## purM, Phosphoribosylformylglycinamidine cyclo-ligase, Klebsiella pneumoniae

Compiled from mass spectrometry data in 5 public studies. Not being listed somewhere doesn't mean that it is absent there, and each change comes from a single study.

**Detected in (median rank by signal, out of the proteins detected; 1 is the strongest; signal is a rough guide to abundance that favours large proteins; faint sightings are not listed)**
cultured cells: no. 530 of 1700 (5 studies, 350 to 1300)

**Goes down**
Klebsiella pneumoniae strain 03-311-0071 bacterial cultures | human serum vs RPMI 1640 medium (2 h) | 2.4× (n=6)
Klebsiella pneumoniae strain AJ055 bacterial cultures | human serum vs RPMI 1640 medium (2 h) | 2.4× (n=6)
PaDBS1R1-sensitive Klebsiella pneumoniae grown in LB medium | PaDBS1R1 (5.8 µmol/L) vs untreated, in sensitive strain | 1.5× (n=3)
Klebsiella pneumoniae cultured in LB medium to early stationary phase | oxaborole-resistant mutant 5 vs wild type | 1.9× (n=4)